## Uncharacterized protein YedJ (yedJ) in Escherichia coli

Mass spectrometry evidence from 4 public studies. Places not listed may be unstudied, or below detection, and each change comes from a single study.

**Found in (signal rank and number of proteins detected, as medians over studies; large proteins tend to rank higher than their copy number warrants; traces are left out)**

cultured cells | rank 1400 of 2200 (1 study)

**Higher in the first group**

fur deletion vs wild type, aerobic growth — Escherichia coli K-12 MG1655 cells grown in MOPS glucose minimal medium — 1.9x (n=3)

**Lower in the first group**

norvaline added vs no addition, editing-deficient IleRS — Escherichia coli K-12 cells — quantified only in ed blank (n=4)
sdsR deletion vs wild type — Escherichia coli K-12 MG1655 cells grown in Gutnick minimal medium and nitrogen-starved for 24 h — 1.6x (n=3)
hfq deletion vs wild type — Escherichia coli K-12 MG1655 cells grown in Gutnick minimal medium and nitrogen-starved for 24 h — 1.5x (n=3)
lon E240K suppressor vs rnpA49 parent, both at 40 C — Escherichia coli K-12 MG1655 cultures — 1.5x (n=2)